# PPFIA1 – PTPRF interacting protein alpha 1, Chlorocebus sabaeus

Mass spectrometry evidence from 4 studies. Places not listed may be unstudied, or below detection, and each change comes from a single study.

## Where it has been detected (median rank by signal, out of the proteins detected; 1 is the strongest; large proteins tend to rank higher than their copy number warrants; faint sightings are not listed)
• Vero E6 cells; #1800 of 5100 (2 studies, 370 to 3300)
• COS-7 cells; #2800 of 7900 (1 study)
• Vero E6 cells (Chlorocebus sabaeus with Severe acute respiratory syndrome coronavirus 2); #2300 of 4400 (3 studies, 480 to 3000)